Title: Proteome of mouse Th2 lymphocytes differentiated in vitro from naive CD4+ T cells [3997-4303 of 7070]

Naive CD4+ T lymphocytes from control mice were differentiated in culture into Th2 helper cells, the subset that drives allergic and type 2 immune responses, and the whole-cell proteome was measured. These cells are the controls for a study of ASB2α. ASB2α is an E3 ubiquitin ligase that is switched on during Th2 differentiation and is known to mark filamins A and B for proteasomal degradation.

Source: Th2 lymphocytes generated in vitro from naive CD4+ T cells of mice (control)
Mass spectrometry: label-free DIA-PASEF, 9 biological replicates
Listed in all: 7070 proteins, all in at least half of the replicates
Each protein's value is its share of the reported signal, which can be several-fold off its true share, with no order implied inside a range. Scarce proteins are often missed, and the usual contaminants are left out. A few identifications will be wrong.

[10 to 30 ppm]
Chromatin complexes subunit BAP18 (0610010K14Rik) [D3Z687]; ATP-binding cassette sub-family B member 10, mitochondrial (Abcb10) [Q9JI39]; ATP-dependent translocase ABCB1 (Abcb1a) [P21447]; ATP-binding cassette sub-family C member 4 (Abcc4) [E9Q236]; Short/branched chain specific acyl-CoA dehydrogenase, mitochondrial (Acadsb) [E9Q5L3]; Acylphosphatase-1 (Acyp1) [P56376]; Adenylate cyclase type 7 (Adcy7) [P51829]; Adhesion G protein-coupled receptor E5 (Adgre5) [E9QJS7]; A kinase (PRKA) anchor protein 11 (Akap11) [E9Q777]; AP-3 complex subunit sigma-1 (Ap3s1) [Q9DCR2]; ADP-ribosylation factor GTPase-activating protein 3 (Arfgap3) [A0A0R4J0T8]; Rho GTPase-activating protein 11A (Arhgap11a) [Q80Y19]; AT-rich interactive domain-containing protein 4B (Arid4b) [A2CG63]; ADP-ribosylation factor-like protein 2 (Arl2) [Q9D0J4]; Armadillo repeat-containing protein 6 (Armc6) [Q8BNU0]; Activating signal cointegrator 1 complex subunit 1 (Ascc1) [Q9D8Z1]; Activating transcription factor 7-interacting protein 1 (Atf7ip) [Q7TT18]; Autophagy-related protein 2 homolog A (Atg2a) [F6V3Y9]; Late secretory pathway protein AVL9 homolog (Avl9) [Q80U56]; HMG box transcription factor BBX (Bbx) [Q8VBW5]; [3-methyl-2-oxobutanoate dehydrogenase [lipoamide]] kinase, mitochondrial (Bckdk) [A0A0U1RNL7]; B-cell CLL/lymphoma 7 protein family member C (Bcl7c) [A0A0U1RNX8]; BCLAF1 and THRAP3 family member 3 (Bclaf3) [A2AG58]; BET1 homolog (Bet1) [O35623].
RecQ-like DNA helicase BLM (Blm) [E9PZ97]; Bridge-like lipid transfer protein family member 3B (Bltp3b) [A2RSJ4]; Flavin reductase (NADPH) (Blvrb) [E9PZC3]; RAF proto-oncogene serine/threonine-protein kinase (Braf) [A0A7N4FLU7]; Bone marrow stromal antigen 2 (Bst2) [Q8R2Q8]; Splicing factor Cactin (Cactin) [Q9CS00]; Protein CASC3 (Casc3) [Q8K3W3]; Caspase-7 (Casp7) [P97864]; RING-type E3 ubiquitin transferase (Cbll1) [A0A1X7SB71]; Coiled-coil and C2 domain-containing protein 1A (Cc2d1a) [Q8K1A6]; Coiled-coil domain-containing protein 117 (Ccdc117) [Q6PB51]; Protein MIX23 (Ccdc58) [F8WJI3]; Thyroid transcription factor 1-associated protein 26 (Ccdc59) [Q8R2N0]; Cyclin-H (Ccnh) [Q3UUW5]; Leukocyte antigen CD37 (Cd37) [Q3U429]; Centrosomal protein of 85 kDa (Cep85) [A2A9K3]; Ceramide synthase 4 (Cers4) [Q9D6J1]; Centrin-3 (Cetn3) [O35648]; MICOS complex subunit Mic25 (Chchd6) [Q91VN4]; Cytosolic iron-sulfur assembly component 3 (Ciao3) [Q7TMW6]; Metal transporter CNNM3 (Cnnm3) [Q32NY4]; CCR4-NOT transcription complex, subunit 4 (Cnot4) [A0A0R4J1K1]; COMM domain-containing protein 5 (Commd5) [A0A0R4J0U7]; Catechol O-methyltransferase (Comt) [O88587].
Heme A synthase COX15 (Cox15) [Q8BJ03]; Copine-3 (Cpne2) [A0A0R4J1D0]; Serine/threonine-protein phosphatase CPPED1 (Cpped1) [Q8BFS6]; Cellular retinoic acid-binding protein 2 (Crabp2) [P22935]; Adapter molecule crk (Crk) [Q5ND50]; CREB-regulated transcription coactivator 3 (Crtc3) [Q91X84]; Cystatin-C (Cst3) [P21460]; Cathepsin S (Ctss) [F6WR04]; Spliceosome-associated protein CWC27 homolog (Cwc27) [Q3TKY6]; Leydig cell tumor 10 kDa protein homolog (D8Ertd738e) [Q8R1F0]; Deoxycytidine kinase (Dck) [P43346]; DET1- and DDB1-associated protein 1 (Dda1) [Q9D9Z5]; DENN domain-containing protein 1C (Dennd1c) [Q8CFK6]; Dehydrogenase/reductase SDR family member 7B (Dhrs7b) [Q99J47]; Diablo IAP-binding mitochondrial protein (Diablo) [Q9JIQ3]; DnaJ homolog subfamily A member 3, mitochondrial (Dnaja3) [Q99M87]; DnaJ homolog subfamily C member 1 (Dnajc1) [Q61712]; 2-(3-amino-3-carboxypropyl)histidine synthase subunit 2 (Dph2) [Q9CR25]; Dipeptidyl peptidase 8 (Dpp8) [Q80YA7]; Delta(3,5)-Delta(2,4)-dienoyl-CoA isomerase, mitochondrial (Ech1) [O35459]; Protein ECT2 (Ect2) [Q07139]; Early growth response protein 1 (Egr1) [P08046]; Peroxisomal bifunctional enzyme (Ehhadh) [Q9DBM2]; Epsin-1 (Epn1) [Q80VP1].
Epithelial-stromal interaction protein 1 (Epsti1) [A0A140T8I6]; N-acetyltransferase ESCO2 (Esco2) [Q8CIB9]; Persulfide dioxygenase ETHE1, mitochondrial (Ethe1) [Q9DCM0]; Exocyst complex component 5 (Exoc5) [Q3TPX4]; Oxaloacetate tautomerase Fahd2a, mitochondrial (Fahd2a) [Q3TC72]; Protein FAM133B (Fam133b) [A0A0G2JEE9]; Cotranscriptional regulator FAM172A (Fam172a) [E9QMA2]; Glycosaminoglycan xylosylkinase (Fam20b) [Q8VCS3]; Fanconi anemia group D2 protein homolog (Fancd2) [A0A0N4SV29]; F-box/LRR-repeat protein 8 (Fbxl8) [Q8CIG9]; F-box only protein 28 (Fbxo28) [Q8BIG4]; Polyphosphoinositide phosphatase (Fig4) [Q91WF7]; Fidgetin-like protein 1 (Fignl1) [Q8BPY9]; Filamin A interacting protein 1-like (Filip1l) [E0CYH7]; FAD synthase (Flad1) [Q8R123]; FLYWCH-type zinc finger-containing protein 1 (Flywch1) [Q8CI03]; Fibronectin (Fn1) [A0A087WR50]; Fos-related antigen 2 (Fosl2) [P47930]; Forkhead box protein J3 (Foxj3) [Q8BUR3]; FAD-dependent oxidoreductase domain-containing protein 1 (Foxred1) [Q3TQB2]; FXYD domain-containing ion transport regulator 5 (Fxyd5) [P97808]; GA-binding protein subunit beta-2 (Gabpb2) [P81069]; Polypeptide N-acetylgalactosaminyltransferase 6 (Galnt6) [Q8C7U7]; Guanylate-binding protein 3 (Gbp3) [Q61107].
Intron Large complex component GCFC2 (Gcfc2) [Q8BKT3]; Gem-associated protein 2 (Gemin2) [Q9CQQ4]; ADP-ribosylation factor-binding protein GGA3 (Gga3) [A2A9W7]; Gamma-glutamylcyclotransferase (Ggct) [Q9D7X8]; Geranylgeranyl pyrophosphate synthase (Ggps1) [Q9CZZ6]; Alpha-galactosidase A (Gla) [P51569]; Glioma pathogenesis-related protein 1 (Glipr1) [Q9CWG1]; E3 ubiquitin-protein ligase ZFP91 (Gm44505) [E0CY81]; Predicted gene, 50478 (Gm50478) [A0A494BB10]; Guanine nucleotide-binding protein subunit beta-4 (Gnb4) [P29387]; Glycogen synthase kinase-3 beta (Gsk3b) [E9QAQ5]; Adenosine 5'-monophosphoramidase HINT2 (Hint2) [Q9D0S9]; High mobility group nucleosome-binding domain-containing protein 5 (Hmgn5) [Q9JL35]; 3-keto-steroid reductase/17-beta-hydroxysteroid dehydrogenase 7 (Hsd17b7) [O88736]; Heat shock factor protein 1 (Hsf1) [A0A075F5C6]; Inhibitor of growth protein 5 (Ing5) [Q9D8Y8]; Inositol polyphosphate-4-phosphatase type I A (Inpp4a) [D3YUL8]; Integrator complex subunit 2 (Ints2) [Q80UK8]; Integrator complex subunit 8 (Ints8) [A2API3]; Histone acetyltransferase KAT6A (Kat6a) [A0A5F8MPX1]; E3 ubiquitin-protein ligase KCMF1 (Kcmf1) [Q80UY2]; Uncharacterized protein KIAA2013 (Kiaa2013) [Q91X21]; Kinesin light chain 3 (Klc3) [Q91W40]; Outer kinetochore KNL1 complex subunit KNL1 (Knl1) [Q66JQ7].
LanC-like protein 2 (Lancl2) [F6RJV6]; Lck-interacting transmembrane adapter 1 (Lime1) [F6QX71]; Latexin (Lxn) [P70202]; Protein MAK16 homolog (Mak16) [Q8BGS0]; Endoplasmic reticulum mannosyl-oligosaccharide 1,2-alpha-mannosidase (Man1b1) [A2AJ15]; Dual specificity mitogen-activated protein kinase kinase 6 (Map2k6) [A2AGS2]; Dual specificity mitogen-activated protein kinase kinase 7 (Map2k7) [Q8CE90]; Mitogen-activated protein kinase kinase kinase 7 (Map3k7) [Q62073]; Microtubule-associated protein 6 (Map6) [D3Z6W1]; Methylcrotonoyl-CoA carboxylase subunit alpha, mitochondrial (Mccc1) [Q99MR8]; Methylcrotonoyl-CoA carboxylase beta chain, mitochondrial (Mccc2) [Q3ULD5]; Mediator of RNA polymerase II transcription subunit 18 (Med18) [Q9CZ82]; Mediator of RNA polymerase II transcription subunit 24 (Med24) [A6PW47]; Mitotic deacetylase associated SANT domain protein (Mideas) [E9Q2I4]; Mannose-P-dolichol utilization defect 1 protein (Mpdu1) [Q8R0J2]; Mannose-6-phosphate isomerase (Mpi) [Q924M7]; Large ribosomal subunit protein uL24m (Mrpl24) [Q9CQ06]; Large ribosomal subunit protein bL32m (Mrpl32) [Q9DCI9]; Large ribosomal subunit protein mL54 (Mrpl54) [Q9CPW3]; Large ribosomal subunit protein mL63 (Mrpl57) [Q9CQF8]; Small ribosomal subunit protein bS16m (Mrps16) [Q9CPX7]; 28S ribosomal protein S18a, mitochondrial (Mrps18a) [Q5U5I3]; Small ribosomal subunit protein mS26 (Mrps26) [Q80ZS3]; Myocardin-related transcription factor A (Mrtfa) [A0A5F8MQ33].
Myb/SANT-like DNA-binding domain-containing protein 2 (Msantd2) [A0A6I8MWX7]; DNA mismatch repair protein (Msh3) [A0A087WQ16]; ATP synthase F(0) complex subunit a (Mtatp6) [P00848]; Phosphatidylinositol-3,5-bisphosphate 3-phosphatase MTMR2 (Mtmr2) [Q9Z2D1]; Myotubularin-related protein 9 (Mtmr9) [Q9Z2D0]; Myeloid-derived growth factor (Mydgf) [Q9CPT4]; N-alpha-acetyltransferase 30 (Naa30) [E9QMB7]; NGFI-A-binding protein 1 (Nab1) [Q61122]; N-acylneuraminate-9-phosphatase (Nanp) [Q9CPT3]; ATP-dependent (S)-NAD(P)H-hydrate dehydratase (Naxd) [J3QMM7]; Cytoplasmic protein NCK2 (Nck2) [O55033]; Protein NDRG3 (Ndrg3) [Q9QYF9]; NADH dehydrogenase [ubiquinone] 1 alpha subcomplex subunit 11 (Ndufa11) [G5E814]; NADH dehydrogenase [ubiquinone] 1 beta subcomplex subunit 9 (Ndufb9) [Q9CQJ8]; Sialidase-1 (Neu1) [O35657]; NFATC2-interacting protein (Nfatc2ip) [O09130]; 60S ribosomal export protein NMD3 (Nmd3) [Q99L48]; Nucleoside diphosphate kinase 3 (Nme3) [Q9WV85]; Nuclear exosome regulator NRDE2 (Nrde2) [Q80XC6]; Neurexin-3 (Nrxn3) [Q6P9K9]; Protein FAN (Nsmaf) [O35242]; Non-structural maintenance of chromosomes element 3 homolog (Nsmce3) [Q9CPR8]; 5-cytosine rRNA methyltransferase NSUN4 (Nsun4) [Q9CZ57]; Kinetochore protein Nuf2 (Nuf2) [Q99P69].
Nucleoredoxin (Nxn) [P97346]; ORC ubiquitin ligase 1 (Obi1) [G3X8V5]; ORM1-like protein 1 (Ormdl1) [Q921I0]; ORM1-like protein 2 (Ormdl2) [Q9CQZ0]; Oxysterol-binding protein-related protein 11 (Osbpl11) [A0A338P6F2]; Oxysterol-binding protein-related protein 5 (Osbpl5) [G5E833]; Polyadenylate-binding protein-interacting protein 1 (Paip1) [D3Z3J6]; Protein PALS2 (Pals2) [Q9JLB0]; 4'-phosphopantetheine phosphatase (Pank4) [Q80YV4]; Protein PAT1 homolog 1 (Patl1) [Q3TC46]; PAX-interacting protein 1 (Paxip1) [Q6NZQ4]; p53 and DNA damage-regulated protein 1 (Pdrg1) [P59048]; Peflin (Pef1) [Q8BFY6]; Prefoldin subunit 5 (Pfdn5) [Q9WU28]; PHD finger protein 10 (Phf10) [K4DI61]; Phosphatidylinositol 4-kinase beta (Pi4kb) [E9Q8A3]; PIH1 domain-containing protein 1 (Pih1d1) [Q9CQJ2]; 1-phosphatidylinositol 4,5-bisphosphate phosphodiesterase beta-3 (Plcb3) [P51432]; Polyamine-modulated factor 1 (Pmf1) [Q9CPV5]; Arginine/serine-rich protein PNISR (Pnisr) [A2AJT4]; DNA-directed RNA polymerase I subunit RPA34 (Polr1g) [Q76KJ5]; DNA-directed RNA polymerase II subunit RPB9 (Polr2i) [P60898]; DNA-directed RNA polymerase III subunit RPC3 (Polr3c) [Q9D483]; Protein phosphatase 1H (Ppm1h) [Q3UYC0].
5'-AMP-activated protein kinase subunit beta-1 (Prkab1) [Q9R078]; Protein kinase, cAMP dependent regulatory, type II alpha (Prkar2a) [A0A0A6YX73]; Protein kinase C eta type (Prkch) [P23298]; Phosphatidylserine synthase 1 (Ptdss1) [Q99LH2]; Phosphatidylglycerophosphatase and protein-tyrosine phosphatase 1 (Ptpmt1) [Q66GT5]; Pyrin and HIN domain-containing protein 1 (Pyhin1) [Q8BV49]; UPF0461 protein C5orf24 homolog (Q80X32); Sulfhydryl oxidase 2 (Qsox2) [Q3TMX7]; Queuine tRNA-ribosyltransferase accessory subunit 2 (Qtrt2) [A0A5F8MPN7]; R3H and coiled-coil domain-containing protein 1 (R3hcc1) [E9PUE1]; Ras-related protein Rab-24 (Rab24) [P35290]; Ras-related protein Rab-37 (Rab37) [Q544E8]; Ras-related protein Rab-4A (Rab4a) [P56371]; Rab-like protein 6 (Rabl6) [Q5U3K5]; Cell cycle checkpoint protein RAD17 (Rad17) [Q6NXW6]; DNA repair protein RAD51 homolog 1 (Rad51) [Q08297]; Ras-related protein Ral-B (Ralb) [Q9JIW9]; RNA guanine-N7 methyltransferase activating subunit (Ramac) [Q9CQY2]; RAS p21 protein activator 1 (Rasa1) [E9PYG6]; Putative RNA-binding protein 15B (Rbm15b) [Q6PHZ5]; RCC1-like G exchanging factor-like protein (Rcc1l) [Q9CYF5]; Reticulocalbin-2 (Rcn2) [Q8BP92]; Reticulocalbin-3 (Rcn3) [A0A1B0GR19]; Receptor expression-enhancing protein 4 (Reep4) [A0A2I3BQJ3].
DNA-binding protein Rfx5 (Rfx5) [Q9JL61]; Mitochondrial Rho GTPase 2 (Rhot2) [Q8JZN7]; Rapamycin-insensitive companion of mTOR (Rictor) [Q6QI06]; RILP-like protein 2 (Rilpl2) [Q99LE1]; Ras and Rab interactor 3 (Rin3) [P59729]; Regulator of MON1-CCZ1 complex (Rmc1) [Q8VC42]; Retinitis pigmentosa 9 protein homolog (rp9) [P97762]; Ribosomal protein S6 kinase beta-2 (Rps6kb2) [D3YWB8]; Mitochondrial mRNA pseudouridine synthase Rpusd3 (Rpusd3) [B7ZMQ0]; Pseudouridylate synthase RPUSD4, mitochondrial (Rpusd4) [Q9CWX4]; Probable ribosome biogenesis protein RLP24 (Rsl24d1) [E9PY85]; Protein S100-A11 (S100a11) [P50543]; Protein S100-A4 (S100a4) [A0A0G2JGD2]; Histone deacetylase complex subunit SAP30 (Sap30) [O88574]; Acyl-CoA desaturase 1 (Scd1) [P13516]; Splicing regulator SDE2 (Sde2) [Q8K1J5]; Selenoprotein H (Selenoh) [Q3UQA7]; P-selectin glycoprotein ligand 1 (Selplg) [Q3TA56]; Splicing factor, suppressor of white-apricot homolog (Sfswap) [Q3USH5]; SH2 domain-containing protein 3C (Sh2d3c) [Q9QZS8]; SH3KBP1-binding protein 1 (Shkbp1) [Q6P7W2]; E3 ubiquitin-protein ligase SHPRH (Shprh) [Q7TPQ3]; NAD-dependent protein deacetylase sirtuin-1 (Sirt1) [Q3UNI1]; NAD-dependent protein deacetylase sirtuin-2 (Sirt2) [A0A140LHL5].
NAD-dependent protein deacylase sirtuin-5, mitochondrial (Sirt5) [Q8K2C6]; SLAIN motif-containing protein 1 (Slain1) [F7D4S5]; Solute carrier family 25 member 35 (Slc25a35) [A0A0A0MQ70]; Long-chain fatty acid transport protein 4 (Slc27a4) [Q91VE0]; Schlafen family member 9 (Slfn9) [B1ARD6]; Nonsense-mediated mRNA decay factor SMG7 (Smg7) [Q5RJH6]; Small integral membrane protein 12 (Smim12) [Q78RX3]; Smad nuclear-interacting protein 1 (Snip1) [Q8BIZ6]; Sorbitol dehydrogenase (Sord) [Q64442]; Sp140 nuclear body protein (Sp140) [Q6NSQ5]; Spastin (Spast) [A0A286YE25]; Spartin (Spg20) [D3Z3F8]; SURP and G-patch domain-containing protein 2 (Sugp2) [Q8CH09]; SUZ domain-containing protein 1 (Szrd1) [A2AA85]; Transforming acidic coiled-coil-containing protein 1 (Tacc1) [F8VQ95]; Transcription initiation factor TFIID subunit 2 (Taf2) [B9EJX5]; TAF6-like RNA polymerase II p300/CBP-associated factor-associated factor 65 kDa subunit 6L (Taf6l) [H3BK01]; Serine/threonine-protein kinase TAO1 (Taok1) [Q5F2E8]; Transmembrane anterior posterior transformation protein 1 (Tapt1) [Q4VBD2]; TBC1 domain family member 5 (Tbc1d5) [A0A286YDB3]; Transcription elongation factor A N-terminal and central domain-containing protein 2 (Tceanc2) [Q8R2M0]; Transcription elongation factor, mitochondrial (Tefm) [Q5SSK3]; 52 kDa repressor of the inhibitor of the protein kinase (Thap12) [Q9CUX1]; Transmembrane protein 106B (Tmem106b) [Q80X71].
Transmembrane protein 87A (Tmem87a) [A2AQJ5]; Thymosin beta-4 (Tmsb4x) [P20065]; Tonsoku-like protein (Tonsl) [G3UW83]; Torsin-1A-interacting protein 2 (Tor1aip2) [Q8BYU6]; Tripartite motif-containing protein 16 (Trim16) [Q5SVT2]; E3 ubiquitin-protein ligase TRIM23 (Trim23) [Q8BGX0]; Transcription intermediary factor 1-alpha (Trim24) [Q64127]; Mitochondrial tRNA-specific 2-thiouridylase 1 (Trmu) [Q9DAT5]; Tetratricopeptide repeat protein 4 (Ttc4) [Q8R3H9]; Titin (Ttn) [A0A5K1VVQ9]; Thioredoxin-interacting protein (Txnip) [Q8BG60]; Ubiquitin-associated domain-containing protein 1 (Ubac1) [Q8VDI7]; Ubinuclein-2 (Ubn2) [Q80WC1]; Uridine-cytidine kinase 2 (Uck2) [A0A0B4J1E5]; Ufm1-specific protease 2 (Ufsp2) [Q99K23]; Protein unc-119 homolog A (Unc119) [B1AQD9]; UPF3 regulator of nonsense transcripts homolog B (yeast) (Upf3b) [Q3ULL6]; Uracil phosphoribosyltransferase homolog (Uprt) [B1AVZ0]; Ubiquitin carboxyl-terminal hydrolase 1 (Usp1) [Q8BJQ2]; Guanine nucleotide exchange factor VAV3 (Vav3) [Q9R0C8]; Vacuolar protein sorting-associated protein 33B (Vps33b) [P59016]; Vam6/Vps39-like protein (Vps39) [Q8R5L3]; Serine/threonine-protein kinase VRK3 (Vrk3) [Q8K3G5]; WD repeat-containing protein 11 (Wdr11) [G5E8J3].
WD repeat-containing protein 62 (Wdr62) [E9QK36]; WD repeat-containing protein 81 (Wdr81) [K4DI77]; Xyloside xylosyltransferase 1 (Xxylt1) [Q3U4G3]; Coiled-coil-helix-coiled-coil-helix domain-containing protein 2 (Zbed5) [B2RPU8]; Protein archease (Zbtb8os) [B2KGA7]; Zinc finger CCHC domain-containing protein 17 (Zcchc17) [Q9ESX4]; AN1-type zinc finger protein 1 (Zfand1) [Q8BFR6]; Zinc finger protein 362 (Zfp362) [B1ASA5]; mRNA decay activator protein ZFP36L1 (Zfp36l1) [P23950]; Zinc finger protein 825 (Zfp825) [A0A1Y7VK00]; Zinc fingers and homeoboxes protein 1 (Zhx1) [P70121]; Zinc finger matrin-type protein 2 (Zmat2) [Q9CPW7]; Zinc finger MYM-type protein 3 (Zmym3) [B1AXS7]; Zinc finger protein 148 (Znf148) [Q61624]; Zinc finger protein 24 (Znf24) [Q91VN1]; Zinc finger protein 280C (Znf280c) [Q6P3Y5]; Zinc finger protein 668 (Znf668) [Q8K2R5]; Zinc finger protein 787 (Znf787) [Q8BIF9]; NFX1-type zinc finger-containing protein 1 (Znfx1) [Q8R151].